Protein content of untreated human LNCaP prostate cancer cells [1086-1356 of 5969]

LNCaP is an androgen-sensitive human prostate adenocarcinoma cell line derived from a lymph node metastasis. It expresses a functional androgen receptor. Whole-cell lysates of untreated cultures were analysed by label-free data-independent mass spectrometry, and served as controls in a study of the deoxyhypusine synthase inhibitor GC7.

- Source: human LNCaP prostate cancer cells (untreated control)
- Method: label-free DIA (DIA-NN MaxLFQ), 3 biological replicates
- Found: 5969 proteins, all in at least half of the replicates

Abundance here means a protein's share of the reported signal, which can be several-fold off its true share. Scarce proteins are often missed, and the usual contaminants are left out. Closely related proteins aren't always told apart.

- HDHD5 – Haloacid dehalogenase-like hydrolase domain-containing 5; 170 ppm
- NUDT5 – ADP-sugar pyrophosphatase; 170 ppm
- DHRS4 – Dehydrogenase/reductase SDR family member 4; 170 ppm
- RRBP1 – Ribosome-binding protein 1; 170 ppm
- FLII – Protein flightless-1 homolog; 160 ppm
- NDUFA9 – NADH dehydrogenase [ubiquinone] 1 alpha subcomplex subunit 9, mitochondrial; 160 ppm
- DNAJB11 – DnaJ homolog subfamily B member 11; 160 ppm
- BTAF1 – TATA-binding protein-associated factor 172; 160 ppm
- CLPX – ATP-dependent clpX-like chaperone, mitochondrial; 160 ppm
- HSDL2 – Hydroxysteroid dehydrogenase-like protein 2; 160 ppm
- CALU – Calumenin; 160 ppm
- XRN2 – 5'-3' exoribonuclease 2; 160 ppm
- COX5B – Cytochrome c oxidase subunit 5B, mitochondrial; 160 ppm
- SART3 – Spliceosome associated factor 3, U4/U6 recycling protein; 160 ppm
- UFD1 – Ubiquitin recognition factor in ER-associated degradation protein 1; 160 ppm
- MYO1C – Unconventional myosin-Ic; 160 ppm
- CHD4 – Chromodomain-helicase-DNA-binding protein 4; 160 ppm
- GSPT2 – Eukaryotic peptide chain release factor GTP-binding subunit ERF3B; 160 ppm
- CLPP – ATP-dependent Clp protease proteolytic subunit, mitochondrial; 160 ppm
- POLD1 – DNA polymerase delta catalytic subunit; 160 ppm
- PDCD6 – Programmed cell death protein 6; 160 ppm
- DNAJC7 – DnaJ homolog subfamily C member 7; 160 ppm
- FAAH – Fatty-acid amide hydrolase 1; 160 ppm
- FTH1 – Ferritin heavy chain; 160 ppm
- PES1 – Pescadillo homolog; 160 ppm
- PPP2CA – Serine/threonine-protein phosphatase 2A catalytic subunit alpha isoform; 160 ppm
- CUL4B – Cullin-4B; 160 ppm
- CBX3 – Chromobox protein homolog 3; 160 ppm
- NT5DC2 – 5'-nucleotidase domain-containing protein 2; 160 ppm
- PAIP1 – Polyadenylate-binding protein-interacting protein 1; 160 ppm
- SF3A3 – Splicing factor 3A subunit 3; 160 ppm
- AIP – AH receptor-interacting protein; 160 ppm
- MRPS23 – Small ribosomal subunit protein mS23; 160 ppm
- PNPT1 – Polyribonucleotide nucleotidyltransferase 1, mitochondrial; 160 ppm
- GLG1 – Golgi apparatus protein 1; 160 ppm
- GPT2 – Alanine aminotransferase 2; 160 ppm
- ANXA4 – Annexin A4; 160 ppm
- PFN2 – Profilin-2; 160 ppm
- ASAH1 – Acid ceramidase; 160 ppm
- AP2A1 – AP-2 complex subunit alpha-1; 160 ppm
- COPS8 – COP9 signalosome complex subunit 8; 160 ppm
- LRATD2 – Protein LRATD2; 160 ppm
- SEC22B – Vesicle-trafficking protein SEC22b; 160 ppm
- UBTF – Nucleolar transcription factor 1; 160 ppm
- KLK3 – Prostate-specific antigen; 160 ppm
- SLC25A22 – Mitochondrial glutamate carrier 1; 160 ppm
- NT5DC1 – 5'-nucleotidase domain-containing protein 1; 160 ppm
- NUP155 – Nuclear pore complex protein Nup155; 160 ppm
- TSFM – Elongation factor Ts, mitochondrial; 160 ppm
- DAP3 – Small ribosomal subunit protein mS29; 160 ppm
- ALYREF – THO complex subunit 4; 160 ppm
- CLNS1A – Methylosome subunit pICln; 160 ppm
- FIS1 – Mitochondrial fission 1 protein; 160 ppm
- PPP1CB – Serine/threonine-protein phosphatase PP1-beta catalytic subunit; 160 ppm
- SEC61B – Protein transport protein Sec61 subunit beta; 160 ppm
- CCAR1 – Cell division cycle and apoptosis regulator protein 1; 160 ppm
- SNRPF – Small nuclear ribonucleoprotein F; 160 ppm
- ACAT2 – Acetyl-CoA acetyltransferase, cytosolic; 160 ppm
- AKR7A2 – Aflatoxin B1 aldehyde reductase member 2; 160 ppm
- DTD1 – D-aminoacyl-tRNA deacylase 1; 160 ppm
- POLR1C – DNA-directed RNA polymerases I and III subunit RPAC1; 160 ppm
- SEC11A – Signal peptidase complex catalytic subunit SEC11A; 160 ppm
- GOLT1B – Vesicle transport protein GOT1B; 160 ppm
- SBDS – Ribosome maturation protein SBDS; 160 ppm
- LBR – Delta(14)-sterol reductase LBR; 160 ppm
- ALDH4A1 – Delta-1-pyrroline-5-carboxylate dehydrogenase, mitochondrial; 160 ppm
- LAMTOR3 – Ragulator complex protein LAMTOR3; 160 ppm
- LYRM7 – Complex III assembly factor LYRM7; 150 ppm
- PSMF1 – Proteasome inhibitor PI31 subunit; 150 ppm
- RTN3 – Reticulon-3; 150 ppm
- NUP107 – Nuclear pore complex protein Nup107; 150 ppm
- SF3A1 – Splicing factor 3A subunit 1; 150 ppm
- FDPS – Farnesyl pyrophosphate synthase; 150 ppm
- SPRYD4 – SPRY domain-containing protein 4; 150 ppm
- SCO1 – Protein SCO1 homolog, mitochondrial; 150 ppm
- CDC42 – Cell division control protein 42 homolog; 150 ppm
- ARPC3 – Actin-related protein 2/3 complex subunit 3; 150 ppm
- TJP1 – Tight junction protein 1; 150 ppm
- NHSL3 – NHS-like protein 3; 150 ppm
- HDAC2 – Histone deacetylase 2; 150 ppm
- OXSR1 – Serine/threonine-protein kinase OSR1; 150 ppm
- HIBADH – 3-hydroxyisobutyrate dehydrogenase, mitochondrial; 150 ppm
- ITPK1 – Inositol-tetrakisphosphate 1-kinase; 150 ppm
- PRKAR2A – cAMP-dependent protein kinase type II-alpha regulatory subunit; 150 ppm
- DTYMK – Thymidylate kinase; 150 ppm
- MRPL45 – Large ribosomal subunit protein mL45; 150 ppm
- ATP6V0D1 – V-type proton ATPase subunit d 1; 150 ppm
- RANBP2 – E3 SUMO-protein ligase RanBP2; 150 ppm
- MRPL21 – Large ribosomal subunit protein bL21m; 150 ppm
- PPP1R7 – Protein phosphatase 1 regulatory subunit 7; 150 ppm
- HMGB3 – High mobility group protein B3; 150 ppm
- PRPF6 – Pre-mRNA-processing factor 6; 150 ppm
- STIM1 – Stromal interaction molecule 1; 150 ppm
- APOO – MICOS complex subunit MIC26; 150 ppm
- C11orf54 – Ester hydrolase C11orf54; 150 ppm
- SEPTIN7 – Septin-7; 150 ppm
- RPS24 – Small ribosomal subunit protein eS24; 150 ppm
- SMARCD2 – SWI/SNF-related matrix-associated actin-dependent regulator of chromatin subfamily D member 2; 150 ppm
- CSNK2A1 – Casein kinase II subunit alpha; 150 ppm
- KTN1 – Kinectin; 150 ppm
- LACTB2 – Endoribonuclease LACTB2; 150 ppm
- TIMM23 – Mitochondrial import inner membrane translocase subunit Tim23; 150 ppm
- SMC4 – Structural maintenance of chromosomes protein 4; 150 ppm
- ACOT1 – Acyl-coenzyme A thioesterase 1; 150 ppm
- PFAS – Phosphoribosylformylglycinamidine synthase; 150 ppm
- ZC3HAV1 – Zinc finger CCCH-type antiviral protein 1; 150 ppm
- RRS1 – Ribosome biogenesis regulatory protein homolog; 150 ppm
- ATP5MK – ATP synthase F(0) complex subunit k, mitochondrial; 150 ppm
- MPST – 3-mercaptopyruvate sulfurtransferase; 150 ppm
- UGGT1 – UDP-glucose:glycoprotein glucosyltransferase 1; 150 ppm
- FKBP5 – Peptidyl-prolyl cis-trans isomerase FKBP5; 150 ppm
- LUC7L2 – Putative RNA-binding protein Luc7-like 2; 150 ppm
- THOP1 – Thimet oligopeptidase; 150 ppm
- PRKCD – Protein kinase C delta type; 150 ppm
- PDAP1 – 28 kDa heat- and acid-stable phosphoprotein; 150 ppm
- RRP12 – RRP12-like protein; 150 ppm
- MRPS2 – Small ribosomal subunit protein uS2m; 150 ppm
- TNPO2 – Transportin-2; 150 ppm
- U2SURP – U2 snRNP-associated SURP motif-containing protein; 150 ppm
- NUP133 – Nuclear pore complex protein Nup133; 150 ppm
- DUT – Deoxyuridine 5'-triphosphate nucleotidohydrolase, mitochondrial; 150 ppm
- SEC23B – Protein transport protein Sec23B; 150 ppm
- MRPL39 – Large ribosomal subunit protein mL39; 150 ppm
- DRAP1 – Dr1-associated corepressor; 150 ppm
- NDUFA5 – NADH dehydrogenase [ubiquinone] 1 alpha subcomplex subunit 5; 150 ppm
- TMCO1 – Calcium load-activated calcium channel; 150 ppm
- GLA – Alpha-galactosidase A; 150 ppm
- BIN1 – Myc box-dependent-interacting protein 1; 150 ppm
- UBAP2L – Ubiquitin-associated protein 2-like; 150 ppm
- POR – NADPH--cytochrome P450 reductase; 150 ppm
- PITRM1 – Presequence protease, mitochondrial; 140 ppm
- REXO2 – Oligoribonuclease, mitochondrial; 140 ppm
- TOMM34 – Mitochondrial import receptor subunit TOM34; 140 ppm
- SEC23A – Protein transport protein Sec23A; 140 ppm
- NRDC – Nardilysin; 140 ppm
- NDUFB11 – NADH dehydrogenase [ubiquinone] 1 beta subcomplex subunit 11, mitochondrial; 140 ppm
- MYL9 – Myosin regulatory light polypeptide 9; 140 ppm
- MPI – Mannose-6-phosphate isomerase; 140 ppm
- STK39 – STE20/SPS1-related proline-alanine-rich protein kinase; 140 ppm
- LSG1 – Large subunit GTPase 1 homolog; 140 ppm
- RRP9 – U3 small nucleolar RNA-interacting protein 2; 140 ppm
- COPE – Coatomer subunit epsilon; 140 ppm
- NADK2 – NAD kinase 2, mitochondrial; 140 ppm
- IVD – Isovaleryl-CoA dehydrogenase, mitochondrial; 140 ppm
- NTPCR – Cancer-related nucleoside-triphosphatase; 140 ppm
- YBX3 – Y-box-binding protein 3; 140 ppm
- CD81 – CD81 antigen; 140 ppm
- RFC4 – Replication factor C subunit 4; 140 ppm
- DRG1 – Developmentally-regulated GTP-binding protein 1; 140 ppm
- XPNPEP1 – Xaa-Pro aminopeptidase 1; 140 ppm
- PRKD1 – Serine/threonine-protein kinase D1; 140 ppm
- GPAA1 – GPI-anchor transamidase component GPAA1; 140 ppm
- PPT1 – Palmitoyl-protein thioesterase 1; 140 ppm
- TSN – Translin; 140 ppm
- DNAJB1 – DnaJ homolog subfamily B member 1; 140 ppm
- PGRMC1 – Membrane-associated progesterone receptor component 1; 140 ppm
- MRPS17 – Small ribosomal subunit protein uS17m; 140 ppm
- KDM1A – Lysine-specific histone demethylase 1A; 140 ppm
- SPON2 – Spondin-2; 140 ppm
- MRPL38 – Large ribosomal subunit protein mL38; 140 ppm
- SMCHD1 – Structural maintenance of chromosomes flexible hinge domain-containing protein 1; 140 ppm
- TARDBP – TAR DNA-binding protein 43; 140 ppm
- BPNT1 – 3'(2'),5'-bisphosphate nucleotidase 1; 140 ppm
- PPM1G – Protein phosphatase 1G; 140 ppm
- TSR1 – Pre-rRNA-processing protein TSR1 homolog; 140 ppm
- EMG1 – Ribosomal RNA small subunit methyltransferase NEP1; 140 ppm
- TOLLIP – Toll-interacting protein; 140 ppm
- RBM12 – RNA-binding protein 12; 140 ppm
- TAOK3 – Serine/threonine-protein kinase TAO3; 140 ppm
- MRPL15 – Large ribosomal subunit protein uL15m; 140 ppm
- ISYNA1 – Inositol-3-phosphate synthase 1; 140 ppm
- TRIM25 – E3 ubiquitin/ISG15 ligase TRIM25; 140 ppm
- CNBP – CCHC-type zinc finger nucleic acid binding protein; 140 ppm
- SCFD1 – Sec1 family domain-containing protein 1; 140 ppm
- SOD2 – Superoxide dismutase [Mn], mitochondrial; 140 ppm
- SH3GL1 – Endophilin-A2; 140 ppm
- PPIF – Peptidyl-prolyl cis-trans isomerase F, mitochondrial; 140 ppm
- RAB1B – Ras-related protein Rab-1B; 140 ppm
- SNTB2 – Beta-2-syntrophin; 140 ppm
- EPS15L1 – Epidermal growth factor receptor substrate 15-like 1; 140 ppm
- MRPS9 – Small ribosomal subunit protein uS9m; 140 ppm
- ARL2 – ADP-ribosylation factor-like protein 2; 140 ppm
- PBDC1 – Protein PBDC1; 140 ppm
- GHITM – Growth hormone-inducible transmembrane protein; 140 ppm
- COQ6 – Ubiquinone biosynthesis monooxygenase COQ6, mitochondrial; 140 ppm
- SNX1 – Sorting nexin-1; 140 ppm
- ARL8B – ADP-ribosylation factor-like protein 8B; 140 ppm
- FAM98B – Protein FAM98B; 140 ppm
- ARF6 – ADP-ribosylation factor 6; 140 ppm
- THOC2 – THO complex subunit 2; 140 ppm
- G3BP2 – Ras GTPase-activating protein-binding protein 2; 140 ppm
- CCT6B – T-complex protein 1 subunit zeta-2; 140 ppm
- SMS – Spermine synthase; 140 ppm
- HSP90AB4P – Putative heat shock protein HSP 90-beta 4; 140 ppm
- DDRGK1 – DDRGK domain-containing protein 1; 140 ppm
- TCOF1 – Treacle protein; 140 ppm
- PAPSS1 – Bifunctional 3'-phosphoadenosine 5'-phosphosulfate synthase 1; 140 ppm
- ABCD3 – ATP-binding cassette sub-family D member 3; 140 ppm
- ASPH – Aspartyl/asparaginyl beta-hydroxylase; 140 ppm
- PAK4 – Serine/threonine-protein kinase PAK 4; 140 ppm
- FADS2 – Acyl-CoA 6-desaturase; 140 ppm
- MMAB – Corrinoid adenosyltransferase MMAB; 140 ppm
- RPL32 – Large ribosomal subunit protein eL32; 140 ppm
- TM9SF3 – Transmembrane 9 superfamily member 3; 140 ppm
- PGP – Glycerol-3-phosphate phosphatase; 140 ppm
- PSMG1 – Proteasome assembly chaperone 1; 140 ppm
- PPME1 – Protein phosphatase methylesterase 1; 140 ppm
- EMC1 – ER membrane protein complex subunit 1; 140 ppm
- COPS7A – COP9 signalosome complex subunit 7a; 140 ppm
- ADH5 – Alcohol dehydrogenase class-3; 140 ppm
- GAMT – Guanidinoacetate N-methyltransferase; 140 ppm
- TMX2 – Thioredoxin-related transmembrane protein 2; 130 ppm
- SRP72 – Signal recognition particle subunit SRP72; 130 ppm
- CELF1 – CUGBP Elav-like family member 1; 130 ppm
- EIF3J – Eukaryotic translation initiation factor 3 subunit J; 130 ppm
- HSPA4L – Heat shock 70 kDa protein 4L; 130 ppm
- RPP30 – Ribonuclease P protein subunit p30; 130 ppm
- CDK5RAP3 – CDK5 regulatory subunit-associated protein 3; 130 ppm
- SRP68 – Signal recognition particle subunit SRP68; 130 ppm
- DERL1 – Derlin-1; 130 ppm
- RTRAF – RNA transcription, translation and transport factor protein; 130 ppm
- PDHX – Pyruvate dehydrogenase protein X component, mitochondrial; 130 ppm
- RTN4 – Reticulon-4; 130 ppm
- SNX2 – Sorting nexin-2; 130 ppm
- MYADM – Myeloid-associated differentiation marker; 130 ppm
- MTA2 – Metastasis-associated protein MTA2; 130 ppm
- GMFB – Glia maturation factor beta; 130 ppm
- CTPS2 – CTP synthase 2; 130 ppm
- NAE1 – NEDD8-activating enzyme E1 regulatory subunit; 130 ppm
- TCERG1 – Transcription elongation regulator 1; 130 ppm
- HNRNPH2 – Heterogeneous nuclear ribonucleoprotein H2; 130 ppm
- LANCL1 – Glutathione S-transferase LANCL1; 130 ppm
- PACSIN2 – Protein kinase C and casein kinase substrate in neurons protein 2; 130 ppm
- HNRNPH3 – Heterogeneous nuclear ribonucleoprotein H3; 130 ppm
- UTRN – Utrophin; 130 ppm
- DDX23 – Probable ATP-dependent RNA helicase DDX23; 130 ppm
- SEC61A1 – Protein transport protein Sec61 subunit alpha isoform 1; 130 ppm
- DCPS – m7GpppX diphosphatase; 130 ppm
- PMM2 – Phosphomannomutase 2; 130 ppm
- PRRC1 – Protein PRRC1; 130 ppm
- TST – Thiosulfate sulfurtransferase; 130 ppm
- ARHGAP1 – Rho GTPase-activating protein 1; 130 ppm
- FN1 – Fibronectin; 130 ppm
- ATXN2L – Ataxin-2-like protein; 130 ppm
- PMVK – Phosphomevalonate kinase; 130 ppm
- NDUFA6 – NADH dehydrogenase [ubiquinone] 1 alpha subcomplex subunit 6; 130 ppm
- PCNP – PEST proteolytic signal-containing nuclear protein; 130 ppm
- LASP1 – LIM and SH3 domain protein 1; 130 ppm
- TMED4 – Transmembrane emp24 domain-containing protein 4; 130 ppm
- SEC13 – Protein SEC13 homolog; 130 ppm
- RAB13 – Ras-related protein Rab-13; 130 ppm
- HEXB – Beta-hexosaminidase subunit beta; 130 ppm
- DDX46 – Probable ATP-dependent RNA helicase DDX46; 130 ppm
- UBXN1 – UBX domain-containing protein 1; 130 ppm
- RPS29 – Small ribosomal subunit protein uS14; 130 ppm
- SNRNP40 – U5 small nuclear ribonucleoprotein 40 kDa protein; 130 ppm
- GNPNAT1 – Glucosamine 6-phosphate N-acetyltransferase; 130 ppm
- SMC2 – Structural maintenance of chromosomes protein 2; 130 ppm
- CNOT1 – CCR4-NOT transcription complex subunit 1; 130 ppm
- SEC24A – Protein transport protein Sec24A; 130 ppm
- RBM25 – RNA-binding protein 25; 130 ppm
- BRIX1 – Ribosome biogenesis protein BRX1 homolog; 130 ppm
- EIF2B5 – Translation initiation factor eIF2B subunit epsilon; 130 ppm
- GNAI3 – Guanine nucleotide-binding protein G(i) subunit alpha-3; 130 ppm
- PTGES2 – Prostaglandin E synthase 2; 130 ppm
- SLC25A13 – Electrogenic aspartate/glutamate antiporter SLC25A13, mitochondrial; 130 ppm
- PPP1R12A – Protein phosphatase 1 regulatory subunit 12A; 130 ppm
- NTMT1 – N-terminal Xaa-Pro-Lys N-methyltransferase 1; 130 ppm
- ADISSP – Adipose-secreted signaling protein; 130 ppm
- RCN1 – Reticulocalbin-1; 130 ppm
- PRPS1 – Ribose-phosphate pyrophosphokinase 1; 130 ppm